BT_p548230 – Uncharacterized protein in Bacteroides thetaiotaomicron

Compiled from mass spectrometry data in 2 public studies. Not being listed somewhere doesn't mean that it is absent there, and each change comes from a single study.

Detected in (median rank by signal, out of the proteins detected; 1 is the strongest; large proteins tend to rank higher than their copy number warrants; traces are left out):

- cultured cells: #980 of 2200 (1 study)
- cultured cells (Bacteroides thetaiotaomicron with Agathobacter rectalis): #1300 of 2000 (1 study)

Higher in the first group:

- co-culture with Agathobacter rectalis vs mono-culture, in Bacteroides thetaiotaomicron grown anaerobically in mGAM medium: 2.1-fold (n=4)